Title: SPBP23A10.17 (Uncharacterized protein P23A10.17) in Schizosaccharomyces pombe

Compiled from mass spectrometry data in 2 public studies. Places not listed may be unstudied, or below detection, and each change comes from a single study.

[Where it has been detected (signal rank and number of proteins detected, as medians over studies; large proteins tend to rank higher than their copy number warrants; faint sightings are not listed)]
* cultured cells  #2500 of 3600 (1 study)

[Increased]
* phosphate-free medium for 8 h vs before starvation — Schizosaccharomyces pombe whole-cell lysates — 1.5×
* phosphate-free medium for 12 h vs before starvation — Schizosaccharomyces pombe whole-cell lysates — 1.6×
* phosphate-free medium for 24 h vs before starvation — Schizosaccharomyces pombe whole-cell lysates — 2×